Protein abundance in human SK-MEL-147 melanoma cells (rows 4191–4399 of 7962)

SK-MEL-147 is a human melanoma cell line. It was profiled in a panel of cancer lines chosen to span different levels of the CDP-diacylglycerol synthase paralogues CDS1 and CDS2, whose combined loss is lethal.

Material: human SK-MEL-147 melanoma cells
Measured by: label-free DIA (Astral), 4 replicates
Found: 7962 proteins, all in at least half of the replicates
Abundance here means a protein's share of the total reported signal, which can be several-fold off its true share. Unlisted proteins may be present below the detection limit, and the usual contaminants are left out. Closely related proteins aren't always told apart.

| rank | symbol | accession | protein | abundance (ppm) | seen in |
| --- | --- | --- | --- | --- | --- |
| 4191 | IRS1 | P35568 | Insulin receptor substrate 1 | 16 | 4/4 |
| 4192 | CRACR2A | Q9BSW2 | EF-hand calcium-binding domain-containing protein 4B | 16 | 4/4 |
| 4193 | NOA1 | Q8NC60 | Nitric oxide-associated protein 1 | 16 | 4/4 |
| 4194 | SETD2 | Q9BYW2 | Histone-lysine N-methyltransferase SETD2 | 16 | 4/4 |
| 4195 | PDLIM2 | Q96JY6 | PDZ and LIM domain protein 2 | 16 | 4/4 |
| 4196 | EPM2AIP1 | Q7L775 | EPM2A-interacting protein 1 | 16 | 4/4 |
| 4197 | ACAA1 | P09110 | 3-ketoacyl-CoA thiolase, peroxisomal | 16 | 4/4 |
| 4198 | SMG8 | Q8ND04 | Nonsense-mediated mRNA decay factor SMG8 | 16 | 4/4 |
| 4199 | GLMN | Q92990 | Glomulin | 16 | 4/4 |
| 4200 | KMT2D | O14686 | Histone-lysine N-methyltransferase 2D | 16 | 4/4 |
| 4201 | NFKB2 | Q00653 | Nuclear factor NF-kappa-B p100 subunit | 16 | 4/4 |
| 4202 | UBAC2 | Q8NBM4 | Ubiquitin-associated domain-containing protein 2 | 16 | 4/4 |
| 4203 | DSP | P15924 | Desmoplakin | 16 | 4/4 |
| 4204 | RBM7 | Q9Y580 | RNA-binding protein 7 | 16 | 4/4 |
| 4205 | QNG1 | Q5T6V5 | Queuosine 5'-phosphate N-glycosylase/hydrolase | 16 | 4/4 |
| 4206 | COQ4 | Q9Y3A0 | Ubiquinone biosynthesis protein COQ4 homolog, mitochondrial | 16 | 4/4 |
| 4207 | NEDD1 | Q8NHV4 | Protein NEDD1 | 16 | 4/4 |
| 4208 | BAG4 | O95429 | BAG family molecular chaperone regulator 4 | 16 | 4/4 |
| 4209 | TAF5 | Q15542 | Transcription initiation factor TFIID subunit 5 | 16 | 4/4 |
| 4210 | PLBD2 | Q8NHP8 | Putative phospholipase B-like 2 | 16 | 4/4 |
| 4211 | FAM118B | Q9BPY3 | Protein FAM118B | 16 | 4/4 |
| 4212 | APPL2 | Q8NEU8 | DCC-interacting protein 13-beta | 16 | 4/4 |
| 4213 | TOPBP1 | Q92547 | DNA topoisomerase 2-binding protein 1 | 16 | 4/4 |
| 4214 | FBXL18 | Q96ME1 | F-box/LRR-repeat protein 18 | 16 | 4/4 |
| 4215 | ELOA | Q14241 | Elongin-A | 16 | 4/4 |
| 4216 | RPS6KB2 | Q9UBS0 | Ribosomal protein S6 kinase beta-2 | 16 | 4/4 |
| 4217 | VPS41 | P49754 | Vacuolar protein sorting-associated protein 41 homolog | 16 | 4/4 |
| 4218 | ARMCX2 | Q7L311 | Armadillo repeat-containing X-linked protein 2 | 16 | 4/4 |
| 4219 | OSBPL6 | Q9BZF3 | Oxysterol-binding protein-related protein 6 | 16 | 4/4 |
| 4220 | SLC35F2 | Q8IXU6 | Solute carrier family 35 member F2 | 16 | 4/4 |
| 4221 | TRAPPC8 | Q9Y2L5 | Trafficking protein particle complex subunit 8 | 16 | 4/4 |
| 4222 | GBP1 | P32455 | Guanylate-binding protein 1 | 16 | 4/4 |
| 4223 | NT5DC1 | Q5TFE4 | 5'-nucleotidase domain-containing protein 1 | 16 | 4/4 |
| 4224 | ATXN3 | P54252 | Ataxin-3 | 16 | 4/4 |
| 4225 | KIF20B | Q96Q89 | Kinesin-like protein KIF20B | 16 | 4/4 |
| 4226 | DMTN | Q08495 | Dematin | 16 | 4/4 |
| 4227 | NECTIN2 | Q92692 | Nectin-2 | 16 | 4/4 |
| 4228 | ESRRA | P11474 | Steroid hormone receptor ERR1 | 16 | 4/4 |
| 4229 | AHDC1 | Q5TGY3 | Transcription factor Gibbin | 16 | 4/4 |
| 4230 | ANKRD13A | Q8IZ07 | Ankyrin repeat domain-containing protein 13A | 16 | 4/4 |
| 4231 | CFAP298 | P57076 | Cilia- and flagella-associated protein 298 | 16 | 4/4 |
| 4232 | VPS36 | Q86VN1 | Vacuolar protein-sorting-associated protein 36 | 16 | 4/4 |
| 4233 | NSUN6 | Q8TEA1 | tRNA (cytosine(72)-C(5))-methyltransferase NSUN6 | 16 | 4/4 |
| 4234 | SPDL1 | Q96EA4 | Protein Spindly | 16 | 4/4 |
| 4235 | RELCH | Q9P260 | RAB11-binding protein RELCH | 16 | 4/4 |
| 4236 | CHEK1 | O14757 | Serine/threonine-protein kinase Chk1 | 16 | 4/4 |
| 4237 | GMNN | O75496 | Geminin | 16 | 4/4 |
| 4238 | FAM111A | Q96PZ2 | Serine protease FAM111A | 16 | 4/4 |
| 4239 | XPC | Q01831 | DNA repair protein complementing XP-C cells | 16 | 4/4 |
| 4240 | MAEA | Q7L5Y9 | E3 ubiquitin-protein transferase MAEA | 16 | 4/4 |
| 4241 | HNMT | P50135 | Histamine N-methyltransferase | 16 | 4/4 |
| 4242 | TAF6L | Q9Y6J9 | TAF6-like RNA polymerase II p300/CBP-associated factor-associated factor 65 kDa subunit 6L | 16 | 4/4 |
| 4243 | PDSS1 | Q5T2R2 | All trans-polyprenyl-diphosphate synthase PDSS1 | 16 | 4/4 |
| 4244 | TRIM44 | Q96DX7 | Tripartite motif-containing protein 44 | 16 | 4/4 |
| 4245 | TAF7 | Q15545 | Transcription initiation factor TFIID subunit 7 | 16 | 4/4 |
| 4246 | NT5C3A | Q9H0P0 | Cytosolic 5'-nucleotidase 3A | 16 | 4/4 |
| 4247 | KIF21A | Q7Z4S6 | Kinesin-like protein KIF21A | 16 | 4/4 |
| 4248 | NR2C2 | P49116 | Nuclear receptor subfamily 2 group C member 2 | 16 | 4/4 |
| 4249 | RPS27A | P62979 | Ubiquitin-ribosomal protein eS31 fusion protein | 16 | 4/4 |
| 4250 | ATF6 | P18850 | Cyclic AMP-dependent transcription factor ATF-6 alpha | 16 | 4/4 |
| 4251 | ATG9A | Q7Z3C6 | Autophagy-related protein 9A | 16 | 4/4 |
| 4252 | RCOR1 | Q9UKL0 | REST corepressor 1 | 16 | 4/4 |
| 4253 | PDXP | Q96GD0 | Chronophin | 16 | 4/4 |
| 4254 | ITPRID2 | P28290 | Protein ITPRID2 | 16 | 4/4 |
| 4255 | MICU1 | Q9BPX6 | Calcium uptake protein 1, mitochondrial | 16 | 4/4 |
| 4256 | NDUFAF2 | Q8N183 | NADH dehydrogenase [ubiquinone] 1 alpha subcomplex assembly factor 2 | 16 | 4/4 |
| 4257 | MED4 | Q9NPJ6 | Mediator of RNA polymerase II transcription subunit 4 | 16 | 4/4 |
| 4258 | MED20 | Q9H944 | Mediator of RNA polymerase II transcription subunit 20 | 16 | 4/4 |
| 4259 | AP1AR | Q63HQ0 | AP-1 complex-associated regulatory protein | 16 | 3/4 |
| 4260 | VAV2 | P52735 | Guanine nucleotide exchange factor VAV2 | 16 | 4/4 |
| 4261 | PET100 | P0DJ07 | Protein PET100 homolog, mitochondrial | 16 | 3/4 |
| 4262 | NMI | Q13287 | N-myc-interactor | 16 | 4/4 |
| 4263 | OVCA2 | Q8WZ82 | Esterase OVCA2 | 16 | 4/4 |
| 4264 | ATRN | O75882 | Attractin | 16 | 4/4 |
| 4265 | TAF10 | Q12962 | Transcription initiation factor TFIID subunit 10 | 16 | 4/4 |
| 4266 | MYD88 | Q99836 | Myeloid differentiation primary response protein MyD88 | 16 | 4/4 |
| 4267 | PI4KB | Q9UBF8 | Phosphatidylinositol 4-kinase beta | 16 | 4/4 |
| 4268 | ASL | P04424 | Argininosuccinate lyase | 16 | 4/4 |
| 4269 | ALAD | P13716 | Delta-aminolevulinic acid dehydratase | 16 | 4/4 |
| 4270 | TSEN34 | Q9BSV6 | tRNA-splicing endonuclease subunit Sen34 | 16 | 4/4 |
| 4271 | RBM33 | Q96EV2 | RNA-binding protein 33 | 16 | 4/4 |
| 4272 | SNX18 | Q96RF0 | Sorting nexin-18 | 16 | 4/4 |
| 4273 | MTIF2 | P46199 | Translation initiation factor IF-2, mitochondrial | 16 | 4/4 |
| 4274 | SERINC1 | Q9NRX5 | Serine incorporator 1 | 16 | 4/4 |
| 4275 | ZNF281 | Q9Y2X9 | Zinc finger protein 281 | 16 | 4/4 |
| 4276 | USP13 | Q92995 | Ubiquitin carboxyl-terminal hydrolase 13 | 16 | 4/4 |
| 4277 | RRP36 | Q96EU6 | Ribosomal RNA processing protein 36 homolog | 16 | 4/4 |
| 4278 | ZNFX1 | Q9P2E3 | NFX1-type zinc finger-containing protein 1 | 16 | 4/4 |
| 4279 | PTAR1 | Q7Z6K3 | Protein prenyltransferase alpha subunit repeat-containing protein 1 | 16 | 4/4 |
| 4280 | SEPTIN6 | Q14141 | Septin-6 | 16 | 4/4 |
| 4281 | PRELID1 | Q9Y255 | PRELI domain-containing protein 1, mitochondrial | 16 | 3/4 |
| 4282 | PFDN1 | O60925 | Prefoldin subunit 1 | 16 | 4/4 |
| 4283 | SLIT1 | O75093 | Slit homolog 1 protein | 16 | 2/4 |
| 4284 | GRAMD1C | Q8IYS0 | Protein Aster-C | 16 | 2/4 |
| 4285 | AMMECR1 | Q9Y4X0 | Nuclear protein AMMECR1 | 15 | 4/4 |
| 4286 | KIF14 | Q15058 | Kinesin-like protein KIF14 | 15 | 4/4 |
| 4287 | ZWINT | O95229 | Outer kinetochore KNL1 complex subunit ZWINT | 15 | 4/4 |
| 4288 | TCEANC2 | Q96MN5 | Transcription elongation factor A N-terminal and central domain-containing protein 2 | 15 | 4/4 |
| 4289 | LAGE3 | Q14657 | EKC/KEOPS complex subunit LAGE3 | 15 | 4/4 |
| 4290 | GOLM1 | Q8NBJ4 | Golgi membrane protein 1 | 15 | 4/4 |
| 4291 | POGK | Q9P215 | Pogo transposable element with KRAB domain | 15 | 4/4 |
| 4292 | SPECC1 | Q5M775 | Cytospin-B | 15 | 4/4 |
| 4293 | PQBP1 | O60828 | Polyglutamine-binding protein 1 | 15 | 4/4 |
| 4294 | FRYL | O94915 | Protein furry homolog-like | 15 | 4/4 |
| 4295 | STX16 | O14662 | Syntaxin-16 | 15 | 4/4 |
| 4296 | DIS3L2 | Q8IYB7 | DIS3-like exonuclease 2 | 15 | 4/4 |
| 4297 | ZC3H7B | Q9UGR2 | Zinc finger CCCH domain-containing protein 7B | 15 | 4/4 |
| 4298 | YIPF1 | Q9Y548 | Protein YIPF1 | 15 | 4/4 |
| 4299 | OSBPL10 | Q9BXB5 | Oxysterol-binding protein-related protein 10 | 15 | 4/4 |
| 4300 | GLRX2 | Q9NS18 | Glutaredoxin-2, mitochondrial | 15 | 4/4 |
| 4301 | FCHSD2 | O94868 | F-BAR and double SH3 domains protein 2 | 15 | 4/4 |
| 4302 | OCC1 | Q8TAD7 | Overexpressed in colon carcinoma 1 protein | 15 | 4/4 |
| 4303 | NCOR1 | O75376 | Nuclear receptor corepressor 1 | 15 | 4/4 |
| 4304 | SLC44A1 | Q8WWI5 | Choline transporter-like protein 1 | 15 | 4/4 |
| 4305 | DOCK1 | Q14185 | Dedicator of cytokinesis protein 1 | 15 | 4/4 |
| 4306 | MCCC1 | Q96RQ3 | Methylcrotonoyl-CoA carboxylase subunit alpha, mitochondrial | 15 | 4/4 |
| 4307 | FOXP1 | Q9H334 | Forkhead box protein P1 | 15 | 4/4 |
| 4308 | SVIL | O95425 | Supervillin | 15 | 4/4 |
| 4309 | EGLN1 | Q9GZT9 | Egl nine homolog 1 | 15 | 4/4 |
| 4310 | AURKB | Q96GD4 | Aurora kinase B | 15 | 4/4 |
| 4311 | MOV10 | Q9HCE1 | Helicase MOV-10 | 15 | 4/4 |
| 4312 | GNAQ | P50148 | Guanine nucleotide-binding protein G(q) subunit alpha | 15 | 4/4 |
| 4313 | CDK12 | Q9NYV4 | Cyclin-dependent kinase 12 | 15 | 4/4 |
| 4314 | MT-ND5 | P03915 | NADH-ubiquinone oxidoreductase chain 5 | 15 | 4/4 |
| 4315 | BIRC2 | Q13490 | Baculoviral IAP repeat-containing protein 2 | 15 | 4/4 |
| 4316 | POLR2M | P0CAP2 | DNA-directed RNA polymerase II subunit GRINL1A | 15 | 4/4 |
| 4317 | PREPL | Q4J6C6 | Prolyl endopeptidase-like | 15 | 4/4 |
| 4318 | TACC1 | O75410 | Transforming acidic coiled-coil-containing protein 1 | 15 | 4/4 |
| 4319 | SEC14L2 | O76054 | SEC14-like protein 2 | 15 | 4/4 |
| 4320 | UFSP2 | Q9NUQ7 | Ufm1-specific protease 2 | 15 | 4/4 |
| 4321 | CCNA2 | P20248 | Cyclin-A2 | 15 | 4/4 |
| 4322 | DGKZ | Q13574 | Diacylglycerol kinase zeta | 15 | 4/4 |
| 4323 | CDAN1 | Q8IWY9 | Codanin-1 | 15 | 4/4 |
| 4324 | TSC22D2 | O75157 | TSC22 domain family protein 2 | 15 | 4/4 |
| 4325 | BUB1B | O60566 | Mitotic checkpoint serine/threonine-protein kinase BUB1 beta | 15 | 4/4 |
| 4326 | MYO19 | Q96H55 | Unconventional myosin-XIX | 15 | 4/4 |
| 4327 | HAUS4 | Q9H6D7 | HAUS augmin-like complex subunit 4 | 15 | 4/4 |
| 4328 | LYRM4 | Q9HD34 | LYR motif-containing protein 4 | 15 | 4/4 |
| 4329 | PPIL3 | Q9H2H8 | Peptidyl-prolyl cis-trans isomerase-like 3 | 15 | 4/4 |
| 4330 | PAPOLG | Q9BWT3 | Poly(A) polymerase gamma | 15 | 4/4 |
| 4331 | PHRF1 | Q9P1Y6 | PHD and RING finger domain-containing protein 1 | 15 | 4/4 |
| 4332 | TRAPPC1 | Q9Y5R8 | Trafficking protein particle complex subunit 1 | 15 | 4/4 |
| 4333 | RABAC1 | Q9UI14 | Prenylated Rab acceptor protein 1 | 15 | 4/4 |
| 4334 | FMNL3 | Q8IVF7 | Formin-like protein 3 | 15 | 4/4 |
| 4335 | SAP30 | O75446 | Histone deacetylase complex subunit SAP30 | 15 | 4/4 |
| 4336 | MICU2 | Q8IYU8 | Calcium uptake protein 2, mitochondrial | 15 | 4/4 |
| 4337 | ZFYVE19 | Q96K21 | Abscission/NoCut checkpoint regulator | 15 | 4/4 |
| 4338 | ANAPC10 | Q9UM13 | Anaphase-promoting complex subunit 10 | 15 | 4/4 |
| 4339 | JMJD6 | Q6NYC1 | Bifunctional arginine demethylase and lysyl-hydroxylase JMJD6 | 15 | 4/4 |
| 4340 | TARBP2 | Q15633 | RISC-loading complex subunit TARBP2 | 15 | 4/4 |
| 4341 | NEURL4 | Q96JN8 | Neuralized-like protein 4 | 15 | 4/4 |
| 4342 | GLB1 | P16278 | Beta-galactosidase | 15 | 4/4 |
| 4343 | FBXO45 | P0C2W1 | F-box/SPRY domain-containing protein 1 | 15 | 4/4 |
| 4344 | DCAF8 | Q5TAQ9 | DDB1- and CUL4-associated factor 8 | 15 | 4/4 |
| 4345 | TUBGCP6 | Q96RT7 | Gamma-tubulin complex component 6 | 15 | 4/4 |
| 4346 | PTPN14 | Q15678 | Tyrosine-protein phosphatase non-receptor type 14 | 15 | 4/4 |
| 4347 | UBE2E2 | Q96LR5 | Ubiquitin-conjugating enzyme E2 E2 | 15 | 4/4 |
| 4348 | CHML | P26374 | Rab proteins geranylgeranyltransferase component A 2 | 15 | 4/4 |
| 4349 | PTGR3 | Q8N4Q0 | Prostaglandin reductase 3 | 15 | 4/4 |
| 4350 | C2orf69 | Q8N8R5 | Mitochondrial protein C2orf69 | 15 | 4/4 |
| 4351 | AVL9 | Q8NBF6 | Late secretory pathway protein AVL9 homolog | 15 | 4/4 |
| 4352 | TCEAL1 | Q15170 | Transcription elongation factor A protein-like 1 | 15 | 4/4 |
| 4353 | REEP4 | Q9H6H4 | Receptor expression-enhancing protein 4 | 15 | 4/4 |
| 4354 | TOR4A | Q9NXH8 | Torsin-4A | 15 | 4/4 |
| 4355 | DOCK6 | Q96HP0 | Dedicator of cytokinesis protein 6 | 15 | 3/4 |
| 4356 | ATPAF1 | Q5TC12 | ATP synthase mitochondrial F1 complex assembly factor 1 | 15 | 4/4 |
| 4357 | TSPYL1 | Q9H0U9 | Testis-specific Y-encoded-like protein 1 | 15 | 4/4 |
| 4358 | ABCC4 | O15439 | ATP-binding cassette sub-family C member 4 | 15 | 4/4 |
| 4359 | TJAP1 | Q5JTD0 | Tight junction-associated protein 1 | 15 | 4/4 |
| 4360 | GALNT1 | Q10472 | Polypeptide N-acetylgalactosaminyltransferase 1 | 15 | 4/4 |
| 4361 | ZFC3H1 | O60293 | Zinc finger C3H1 domain-containing protein | 15 | 4/4 |
| 4362 | TRIM65 | Q6PJ69 | E3 ubiquitin-protein ligase TRIM65 | 15 | 4/4 |
| 4363 | CHURC1 | Q8WUH1 | Protein Churchill | 15 | 4/4 |
| 4364 | STAT5A/STAT5B | P42229 | Signal transducer and activator of transcription 5A | 15 | 4/4 |
| 4365 | GNE | Q9Y223 | Bifunctional UDP-N-acetylglucosamine 2-epimerase/N-acetylmannosamine kinase | 15 | 4/4 |
| 4366 | EIF4ENIF1 | Q9NRA8 | Eukaryotic translation initiation factor 4E transporter | 15 | 4/4 |
| 4367 | YEATS4 | O95619 | YEATS domain-containing protein 4 | 15 | 4/4 |
| 4368 | GLTP | Q9NZD2 | Glycolipid transfer protein | 15 | 4/4 |
| 4369 | MORC3 | Q14149 | MORC family CW-type zinc finger protein 3 | 15 | 4/4 |
| 4370 | WDR89 | Q96FK6 | WD repeat-containing protein 89 | 15 | 4/4 |
| 4371 | CD46 | P15529 | Membrane cofactor protein | 15 | 4/4 |
| 4372 | PXMP2 | Q9NR77 | Peroxisomal membrane protein 2 | 15 | 4/4 |
| 4373 | COMMD10 | Q9Y6G5 | COMM domain-containing protein 10 | 15 | 4/4 |
| 4374 | ZNF384 | Q8TF68 | Zinc finger protein 384 | 15 | 4/4 |
| 4375 | ASPM | Q8IZT6 | Abnormal spindle-like microcephaly-associated protein | 15 | 4/4 |
| 4376 | LYRM2 | Q9NU23 | LYR motif-containing protein 2 | 15 | 4/4 |
| 4377 | WASF1 | Q92558 | Actin-binding protein WASF1 | 15 | 4/4 |
| 4378 | SHPK | Q9UHJ6 | Sedoheptulokinase | 15 | 4/4 |
| 4379 | PLOD2 | O00469 | Procollagen-lysine,2-oxoglutarate 5-dioxygenase 2 | 15 | 4/4 |
| 4380 | ZNF830 | Q96NB3 | Zinc finger protein 830 | 15 | 4/4 |
| 4381 | RNF185 | Q96GF1 | E3 ubiquitin-protein ligase RNF185 | 15 | 4/4 |
| 4382 | E2F4 | Q16254 | Transcription factor E2F4 | 15 | 4/4 |
| 4383 | FANCD2 | Q9BXW9 | Fanconi anemia group D2 protein | 15 | 4/4 |
| 4384 | ANAPC2 | Q9UJX6 | Anaphase-promoting complex subunit 2 | 15 | 4/4 |
| 4385 | MED27 | Q6P2C8 | Mediator of RNA polymerase II transcription subunit 27 | 15 | 4/4 |
| 4386 | JUP | P14923 | Junction plakoglobin | 15 | 4/4 |
| 4387 | TMEM135 | Q86UB9 | Transmembrane protein 135 | 15 | 4/4 |
| 4388 | ARAP1 | Q96P48 | Arf-GAP with Rho-GAP domain, ANK repeat and PH domain-containing protein 1 | 15 | 4/4 |
| 4389 | CPD | O75976 | Carboxypeptidase D | 15 | 4/4 |
| 4390 | RALB | P11234 | Ras-related protein Ral-B | 15 | 4/4 |
| 4391 | NKTR | P30414 | NK-tumor recognition protein | 15 | 4/4 |
| 4392 | BCKDK | O14874 | Branched-chain alpha-ketoacid dehydrogenase kinase | 15 | 4/4 |
| 4393 | PRKAR1B | P31321 | cAMP-dependent protein kinase type I-beta regulatory subunit | 15 | 4/4 |
| 4394 | ANKRD50 | Q9ULJ7 | Ankyrin repeat domain-containing protein 50 | 15 | 4/4 |
| 4395 | VMP1 | Q96GC9 | Vacuole membrane protein 1 | 15 | 4/4 |
| 4396 | KAT2A | Q92830 | Histone acetyltransferase KAT2A | 15 | 4/4 |
| 4397 | Mgu | P10746 | Uroporphyrinogen-III synthase | 15 | 4/4 |
| 4398 | SCAMP4 | Q969E2 | Secretory carrier-associated membrane protein 4 | 15 | 4/4 |
| 4399 | MAOA | P21397 | Amine oxidase [flavin-containing] A | 15 | 4/4 |